**Proteins captured by a V-ATPase-binding Sid bait versus bare resin from monensin-treated human cultured cells**

Human cultured cells were treated with monensin, an ionophore that exchanges sodium for protons and so dissipates the acidity of lysosomes and other organelles, and their lysates were incubated with resin carrying a 'Sid' bait or with resin alone. The bait appears to be derived from a Legionella effector that binds the V-ATPase proton pump. The study links loss of the proton gradient to changes in V-ATPase assembly and to recruitment of the autophagy protein ATG16L1 via the V1H subunit.

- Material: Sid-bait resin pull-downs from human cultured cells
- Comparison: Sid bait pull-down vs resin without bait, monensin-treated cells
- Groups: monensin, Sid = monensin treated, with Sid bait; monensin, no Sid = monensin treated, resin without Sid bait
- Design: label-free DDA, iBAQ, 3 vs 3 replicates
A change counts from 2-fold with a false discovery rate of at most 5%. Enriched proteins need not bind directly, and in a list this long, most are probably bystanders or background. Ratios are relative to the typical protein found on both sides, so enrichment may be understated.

Of 927 proteins compared, 379 were enriched.

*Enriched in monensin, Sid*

| Gene | Fold | Replicates agreeing | q |
| --- | --- | --- | --- |
| ATP6V1H | 580-fold | 3/3 | 1e-07 |
| ATP6V1G1 | 410-fold | 3/3 | 7e-07 |
| ATP6V1E1 | 230-fold | 3/3 | 3e-07 |
| TBC1D24 | 180-fold | 3/3 | 9e-07 |
| ATP6V0A2 | 130-fold | 3/3 | 0.0001 |
| DMXL1 | 130-fold | 3/3 | 5e-06 |
| ATP6V1A | 77-fold | 3/3 | 7e-08 |
| ATP6V1D | 73-fold | 3/3 | 5e-05 |
| RPLP2 | 67-fold | 3/3 | 1e-06 |
| ATP6V1F | 57-fold | 3/3 | 3e-08 |
| ATP6V1B2 | 54-fold | 3/3 | 3e-08 |
| RPLP0/RPLP0P6 | 39-fold | 3/3 | 3e-07 |
| MARS1 | 38-fold | 3/3 | 3e-06 |
| PRMT1 | 36-fold | 3/3 | 8e-06 |
| MCM3 | 36-fold | 3/3 | 1e-05 |
| ACTA1/ACTC1/ACTG2/… | 36-fold | 3/3 | 0.0002 |
| EIF3B | 32-fold | 3/3 | 0.0003 |
| DYNC1H1 | 29-fold | 3/3 | 9e-07 |
| ILF2 | 25-fold | 3/3 | 1e-06 |
| DNAJA1 | 24-fold | 3/3 | 8e-05 |
| HSPA4 | 24-fold | 3/3 | 0.0001 |
| SNRPD1 | 24-fold | 3/3 | 5e-06 |
| PABPC4 | 23-fold | 3/3 | 0.0003 |
| RPL27 | 23-fold | 3/3 | 5e-06 |
| ATP6V1C1 | 23-fold | 3/3 | 5e-06 |
| HNRNPUL1 | 22-fold | 3/3 | 0.0002 |
| EPRS1 | 22-fold | 3/3 | 1e-06 |
| RARS1 | 20-fold | 3/3 | 7e-07 |
| EIF3F | 19-fold | 3/3 | 0.001 |
| PABPC1 | 18-fold | 3/3 | 8e-07 |
| CLTC | 17-fold | 3/3 | 5e-07 |
| MCM5 | 16-fold | 3/3 | 2e-06 |
| XRCC5 | 16-fold | 3/3 | 2e-05 |
| DARS1 | 16-fold | 3/3 | 1e-05 |
| SF3B6 | 16-fold | 3/3 | 9e-06 |
| EIF3E | 15-fold | 3/3 | 0.001 |
| PSMA4 | 15-fold | 3/3 | 2e-06 |
| LARS1 | 14-fold | 3/3 | 8e-06 |
| CALM3/CALM2/CALM1 | 14-fold | 3/3 | 8e-05 |
| EIF3H | 14-fold | 3/3 | 0.006 |
| IVNS1ABP | 14-fold | 3/3 | 1e-05 |
| EIF3L | 12-fold | 3/3 | 3e-06 |
| TUBA1A/TUBA3E | 12-fold | 3/3 | 2e-05 |
| IGF2BP1 | 12-fold | 3/3 | 1e-06 |
| TUBB8 | 12-fold | 3/3 | 0.0004 |
| HNRNPD | 12-fold | 3/3 | 1e-05 |
| HNRNPR | 12-fold | 3/3 | 4e-06 |
| RPL10A | 12-fold | 3/3 | 6e-07 |
| MYBBP1A | 12-fold | 3/3 | 6e-06 |
| MTA2 | 11-fold | 3/3 | 0.0001 |
| HNRNPH2 | 9.8-fold | 3/3 | 4e-05 |
| RPS4X | 9.7-fold | 3/3 | 9e-07 |
| NCL | 9.6-fold | 3/3 | 8e-07 |
| SPTAN1 | 9.2-fold | 3/3 | 5e-06 |
| GRWD1 | 9.2-fold | 3/3 | 6e-05 |
| DHX15 | 9-fold | 3/3 | 1e-06 |
| PTS | 8.9-fold | 3/3 | 2e-05 |
| ROCK1 | 8.8-fold | 3/3 | 1e-05 |
| HNRNPAB | 8.8-fold | 3/3 | 0.002 |
| QPCT | 8.6-fold | 3/3 | 4e-05 |
| RB1CC1 | 8.2-fold | 3/3 | 3e-05 |
| PSMC2 | 8.2-fold | 3/3 | 2e-05 |
| HSPH1 | 8.1-fold | 3/3 | 6e-05 |
| PRPF8 | 8-fold | 3/3 | 9e-06 |
| DYNLL1 | 7.9-fold | 3/3 | 0.0002 |
| MYCBP | 7.7-fold | 3/3 | 7e-07 |
| STRAP | 7.6-fold | 3/3 | 9e-06 |
| CCAR2 | 7.6-fold | 3/3 | 2e-05 |
| RPL22 | 7.3-fold | 3/3 | 9e-07 |
| RUVBL2 | 7.2-fold | 3/3 | 0.0006 |
| RPS13 | 7.2-fold | 3/3 | 1e-06 |
| RPS3 | 7.2-fold | 3/3 | 4e-05 |
| MYH10 | 7-fold | 3/3 | 0.0003 |
| QARS1 | 7-fold | 3/3 | 4e-05 |
| SMC1A | 6.9-fold | 3/3 | 0.002 |
| JAK1 | 6.9-fold | 3/3 | 6e-06 |
| PSMC5 | 6.8-fold | 3/3 | 8e-06 |
| ATP6AP1 | 6.7-fold | 3/3 | 0.05 |
| RRBP1 | 6.4-fold | 3/3 | 7e-05 |
| HSD17B10 | 6.3-fold | 3/3 | 0.005 |
| KARS1 | 6.3-fold | 3/3 | 5e-05 |
| TOP1 | 6-fold | 3/3 | 1e-05 |
| PSMC4 | 5.6-fold | 3/3 | 8e-05 |
| RPL38 | 5.6-fold | 3/3 | 0.0008 |
| PSMD7 | 5.6-fold | 3/3 | 3e-05 |
| WDR77 | 5.5-fold | 3/3 | 1e-05 |
| HSPA8 | 5.5-fold | 3/3 | 1e-06 |
| EXOSC8 | 5.4-fold | 3/3 | 8e-05 |
| TXN | 5.4-fold | 3/3 | 0.002 |
| PRKAR1A | 5.3-fold | 3/3 | 1e-05 |
| PRKDC | 5.3-fold | 3/3 | 2e-05 |
| EEF1G | 5-fold | 3/3 | 5e-05 |
| EIF2S3/EIF2S3B | 4.7-fold | 3/3 | 0.005 |
| RBMX/RBMXL1 | 4.7-fold | 3/3 | 0.0007 |
| MRPL12 | 4.7-fold | 3/3 | 0.0004 |
| PPP2CA/PPP2CB | 4.7-fold | 3/3 | 0.001 |
| SMC3 | 4.6-fold | 3/3 | 0.0002 |
| ACTR1A | 4.6-fold | 3/3 | 0.0001 |
| H2AC14/H2AC12/H2AJ/… | 4.4-fold | 3/3 | 0.0003 |
| PARP1 | 4.2-fold | 3/3 | 4e-05 |
| DDX50 | 4.2-fold | 3/3 | 0.0002 |
| C1QBP | 4.2-fold | 3/3 | 0.003 |
| ILF3 | 4.2-fold | 3/3 | 1e-05 |
| TRIM21 | 4.1-fold | 3/3 | 3e-06 |
| DCTN1 | 4.1-fold | 3/3 | 0.0002 |
| BCAS2 | 4.1-fold | 3/3 | 0.0003 |
| C4A/C4B | 4.1-fold | 3/3 | 0.0005 |
| GPKOW | 4.1-fold | 2/2 | 0.001 |
| RPS15A | 4-fold | 3/3 | 7e-06 |
| RPS18 | 4-fold | 3/3 | 1e-06 |
| PRMT5 | 4-fold | 3/3 | 6e-05 |
| HSPA1B/HSPA1A | 3.9-fold | 3/3 | 5e-06 |
| SRP68 | 3.9-fold | 3/3 | 0.0003 |
| DDX20 | 3.9-fold | 3/3 | 0.04 |
| SCYL2 | 3.9-fold | 3/3 | 2e-06 |
| TUBA1B/TUBA4A | 3.8-fold | 3/3 | 4e-06 |
| MAP1B | 3.7-fold | 3/3 | 6e-06 |
| PSMC3 | 3.7-fold | 3/3 | 0.001 |
| CYFIP1/CYFIP2 | 3.6-fold | 3/3 | 0.0006 |
| TUBB4B | 3.6-fold | 3/3 | 3e-06 |
| HDAC2 | 3.5-fold | 3/3 | 0.0003 |
| PSMD2 | 3.5-fold | 3/3 | 4e-05 |
| PSMC1 | 3.5-fold | 3/3 | 0.0005 |
| RPL7 | 3.4-fold | 3/3 | 1e-05 |
| RPSA | 3.3-fold | 3/3 | 0.002 |
| SMCHD1 | 3.3-fold | 3/3 | 8e-05 |
| MRPS35 | 3.3-fold | 3/3 | 0.001 |
| EPPK1 | 3.3-fold | 3/3 | 0.0008 |
| RCN2 | 3.2-fold | 3/3 | 5e-05 |
| FASN | 3.2-fold | 3/3 | 0.0002 |
| DHX9 | 3.2-fold | 3/3 | 1e-05 |
| SPTBN1 | 3.2-fold | 3/3 | 0.003 |
| HSP90AB1 | 3.2-fold | 3/3 | 3e-05 |
| EEF2 | 3.2-fold | 3/3 | 0.0003 |
| SRSF7 | 3.2-fold | 3/3 | 0.0008 |
| H2BC13/H2BC14/H2BC15/… | 3.2-fold | 3/3 | 0.0004 |
| AKAP11 | 3.2-fold | 3/3 | 0.002 |
| PSMA6 | 3.1-fold | 3/3 | 0.0005 |
| EEF1A1/EEF1A1P5 | 3.1-fold | 3/3 | 5e-05 |
| CORO1C | 3.1-fold | 3/3 | 0.005 |
| EIF3K | 3-fold | 3/3 | 0.0009 |
| PPP1CA | 3-fold | 3/3 | 0.003 |
| MRPL41 | 3-fold | 3/3 | 0.0003 |
| NT5C2 | 3-fold | 3/3 | 0.0002 |
| PSMD11 | 3-fold | 3/3 | 0.0004 |
| PRKACA | 3-fold | 3/3 | 1e-05 |
| RPL23A | 3-fold | 3/3 | 7e-06 |
| RBBP7 | 3-fold | 3/3 | 0.0004 |
| DDX21 | 3-fold | 3/3 | 6e-05 |
| NDRG1 | 2.9-fold | 2/2 | 0.0003 |
| DDX6 | 2.9-fold | 3/3 | 0.001 |
| CCT5 | 2.9-fold | 3/3 | 8e-06 |
| AHNAK | 2.9-fold | 3/3 | 0.0002 |
| HSPA5 | 2.9-fold | 3/3 | 3e-05 |
| SPTBN2 | 2.9-fold | 3/3 | 0.006 |
| DSP | 2.9-fold | 3/3 | 0.0002 |
| CAPRIN1 | 2.9-fold | 3/3 | 0.0002 |
| SRSF5 | 2.8-fold | 3/3 | 9e-05 |
| VARS1 | 2.8-fold | 3/3 | 0.0006 |
| RCL1 | 2.8-fold | 3/3 | 0.0008 |
| HNRNPL | 2.8-fold | 3/3 | 0.0001 |
| RPS9 | 2.8-fold | 3/3 | 0.0003 |
| PCMT1 | 2.7-fold | 3/3 | 0.001 |
| CCT7 | 2.7-fold | 3/3 | 9e-06 |
| PRPF6 | 2.7-fold | 3/3 | 0.003 |
| TUFM | 2.6-fold | 3/3 | 8e-05 |
| RPS15 | 2.6-fold | 3/3 | 0.0003 |
| KCTD17 | 2.6-fold | 3/3 | 0.0003 |
| CMBL | 2.6-fold | 3/3 | 0.0001 |
| MYH9 | 2.6-fold | 3/3 | 0.0001 |
| PSMD4 | 2.5-fold | 3/3 | 0.0006 |
| KPNA2 | 2.5-fold | 3/3 | 0.002 |
| YTHDF1/YTHDF3 | 2.5-fold | 3/3 | 0.003 |
| FLNB | 2.5-fold | 3/3 | 0.03 |
| MYEF2 | 2.5-fold | 3/3 | 0.01 |
| SNRPD3 | 2.5-fold | 3/3 | 5e-05 |
| SNRNP200 | 2.5-fold | 3/3 | 0.0007 |
| CFL1 | 2.4-fold | 3/3 | 8e-05 |
| CDC5L | 2.4-fold | 3/3 | 0.0001 |
| SYNCRIP | 2.4-fold | 3/3 | 0.0001 |
| CLNS1A | 2.4-fold | 3/3 | 0.0002 |
| STK38 | 2.4-fold | 3/3 | 0.0002 |
| GTF3C5 | 2.4-fold | 3/3 | 0.004 |
| PRPF19 | 2.4-fold | 3/3 | 0.0008 |
| GAPDH | 2.3-fold | 3/3 | 0.006 |
| G3BP1 | 2.3-fold | 3/3 | 0.0007 |
| FARSA | 2.3-fold | 3/3 | 0.02 |
| CCT3 | 2.3-fold | 3/3 | 0.0002 |
| CNP | 2.3-fold | 3/3 | 0.001 |
| PLEC | 2.3-fold | 3/3 | 0.003 |
| GLYR1 | 2.2-fold | 3/3 | 0.003 |
| PPIA | 2.2-fold | 3/3 | 0.0005 |
| TUBB | 2.2-fold | 3/3 | 4e-05 |
| CCT6A | 2.2-fold | 3/3 | 2e-05 |
| RPL18 | 2.2-fold | 3/3 | 2e-05 |
| RPL23 | 2.2-fold | 3/3 | 0.0005 |
| CCAR1 | 2.2-fold | 3/3 | 0.0004 |
| TCP1 | 2.2-fold | 3/3 | 3e-05 |
| CKAP5 | 2.2-fold | 3/3 | 0.0009 |
| EIF5A/EIF5AL1 | 2.1-fold | 3/3 | 0.0004 |
| YTHDC2 | 2.1-fold | 3/3 | 0.007 |
| YBX1 | 2.1-fold | 3/3 | 0.002 |
| HSP90AA1 | 2.1-fold | 3/3 | 0.009 |
| ACAP2 | 2.1-fold | 3/3 | 0.0006 |
| XRCC6 | 2.1-fold | 3/3 | 0.0006 |
| EXOSC10 | 2.1-fold | 3/3 | 0.01 |
| USP15 | 2.1-fold | 3/3 | 0.01 |
| PCNA | 2.1-fold | 3/3 | 0.009 |
| PDGFA | 2-fold | 3/3 | 0.007 |
| GRSF1 | 2-fold | 3/3 | 0.002 |
| RPL10 | 2-fold | 3/3 | 4e-05 |
| HCFC1 | 2-fold | 3/3 | 0.01 |

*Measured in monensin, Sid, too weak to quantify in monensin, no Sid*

| Gene | Replicates detected |
| --- | --- |
| ATP6V0A1 | 3/3 |
| NCOA7 | 3/3 |
| ATP6V0D2 | 3/3 |
| SF3B3 | 3/3 |
| IARS1 | 3/3 |
| MRPS17 | 3/3 |
| IGF2BP3 | 3/3 |
| WDR7 | 3/3 |
| PSMD3 | 3/3 |
| DLAT | 3/3 |
| STAU1 | 3/3 |
| PSPC1 | 3/3 |
| CCIN | 3/3 |
| PSMD1 | 3/3 |
| EFTUD2 | 3/3 |
| CHLSN | 3/3 |
| ATP6V1C2 | 3/3 |
| NME2/NME2P1 | 3/3 |
| IGF2BP2 | 3/3 |
| H2BC21/H2BC3/H2BC17/… | 3/3 |
| SF3B4 | 3/3 |
| CKAP4 | 3/3 |
| MRPS6 | 3/3 |
| AIMP2 | 3/3 |
| PSMD12 | 3/3 |
| CSNK2A1/CSNK2A3 | 3/3 |
| PRDX3 | 3/3 |
| OXR1 | 3/3 |
| PSMD14 | 3/3 |
| RFC3 | 3/3 |
| MRPL4 | 3/3 |
| PRKACG | 3/3 |
| UTRN | 3/3 |
| SET/SETSIP | 3/3 |
| ACOT9 | 3/3 |
| EXOSC2 | 3/3 |
| MRPS9 | 3/3 |
| MRPL54 | 3/3 |
| DYNLT1 | 3/3 |
| SNRPC | 3/3 |
| RFC4 | 3/3 |
| ATG5 | 3/3 |
| QPCTL | 3/3 |
| RBM39 | 3/3 |
| DYNLL2 | 3/3 |
| DPY30 | 3/3 |
| NSUN2 | 3/3 |
| MRPS27 | 3/3 |
| PSMD8 | 3/3 |
| PHKB | 3/3 |
| AQR | 3/3 |
| CPVL | 3/3 |
| PROSER1 | 3/3 |
| MRPS18B | 3/3 |
| MRPL24 | 3/3 |
| SNAPIN | 3/3 |
| EXOSC7 | 3/3 |
| S100A8 | 3/3 |
| TUBG1/TUBG2 | 3/3 |
| HDAC1 | 3/3 |
| MRPS31 | 3/3 |
| LSM3 | 3/3 |
| PRDX2 | 3/3 |
| RTRAF | 3/3 |
| BUB3 | 3/3 |
| ACTL6A | 3/3 |
| GTF2I | 3/3 |
| AMY2A/AMY2B | 3/3 |
| PHKA1 | 3/3 |
| ROGDI | 3/3 |
| RIOX2 | 3/3 |
| MRPL21 | 3/3 |
| CPSF6 | 3/3 |
| EIF4E | 3/3 |
| EIF2S2 | 3/3 |
| MRPL43 | 3/3 |
| PRPS1 | 3/3 |
| GID8 | 3/3 |
| DCTN3 | 3/3 |
| PLS3 | 3/3 |
| FBXW5 | 3/3 |
| DIMT1 | 3/3 |
| MRPL3 | 3/3 |
| LRRC59 | 3/3 |
| U2AF1/U2AF1L4 | 3/3 |
| KPNB1 | 3/3 |
| CSNK2A2 | 3/3 |
| NUBP2 | 3/3 |
| MRPS24 | 3/3 |
| WDR26 | 3/3 |
| FLOT2 | 3/3 |
| PTCD3 | 3/3 |
| USP7 | 3/3 |
| DNAJA2 | 3/3 |
| MRTO4 | 3/3 |
| FOXP4 | 3/3 |
| SKP1 | 3/3 |
| RTCB | 3/3 |
| HADHA | 3/3 |
| RAC1/RAC2/RAC3 | 3/3 |
| MRPL49 | 3/3 |
| PRKACB | 3/3 |
| CALU | 3/3 |
| NAT10 | 3/3 |
| PGAM5 | 3/3 |
| DSTN | 3/3 |
| DLST | 3/3 |
| TRIM25 | 3/3 |
| PPP6C | 3/3 |
| MRPL28 | 3/3 |
| DHX30 | 3/3 |
| EIF6 | 3/3 |
| GNB1 | 3/3 |
| PSMB4 | 3/3 |
| TRMT1L | 3/3 |
| RBM28 | 3/3 |
| ERLIN2 | 3/3 |
| TMED10 | 3/3 |
| STOM | 3/3 |
| DAP3 | 3/3 |
| EXOSC9 | 3/3 |
| SMC4 | 3/3 |
| NCBP2 | 3/3 |
| MRPL50 | 3/3 |
| MCM7 | 3/3 |
| ACLY | 3/3 |
| EIF5B | 3/3 |
| COPA | 3/3 |
| GPRC5A | 3/3 |
| WDR82 | 3/3 |
| DDOST | 3/3 |
| SNRNP70 | 3/3 |
| BLOC1S2 | 3/3 |
| MRPL44 | 3/3 |
| NOC4L | 3/3 |
| COPB1 | 3/3 |
| DDX55 | 3/3 |
| GART | 3/3 |
| RPN2 | 3/3 |
| PRKAR1B | 3/3 |
| RBM25 | 3/3 |
| CTSD | 3/3 |
| COPE | 3/3 |
| TPR | 3/3 |
| LSM14B | 3/3 |
| ATP2A2 | 3/3 |
| MMTAG2 | 3/3 |
| IMPDH2 | 3/3 |
| IPO8 | 3/3 |
| CNOT2 | 3/3 |
| PNO1 | 3/3 |
| GRPEL1 | 3/3 |
| GTF3C3 | 3/3 |
| MTA1/MTA3 | 3/3 |
| SEH1L | 3/3 |
| TRMT61A | 3/3 |
| DDB1 | 3/3 |
| MTHFD1L | 3/3 |
| ALG13 | 3/3 |
| P4HB | 3/3 |
| TCIRG1 | 3/3 |
| SMU1 | 3/3 |
| AP2M1 | 3/3 |
| PRPF4 | 3/3 |
| PSMB1 | 3/3 |
| CTPS1 | 3/3 |
| RMND5A | 3/3 |

The V-ATPase dominates the enriched proteins, with V1 subunits (H, G1, E1, A, B2, C1, D, F) and V0 subunits (a1, a2, d2) all captured. DMXL1 and WDR7, the two subunits of the rabconnectin-3 complex that promotes V-ATPase assembly, are strongly enriched, and NCOA7, a known V-ATPase-associated protein, was not detected on bare resin. Abundant cytosolic proteins such as ribosomal proteins, tRNA synthetases and translation factors are also enriched and probably include nonspecific binders.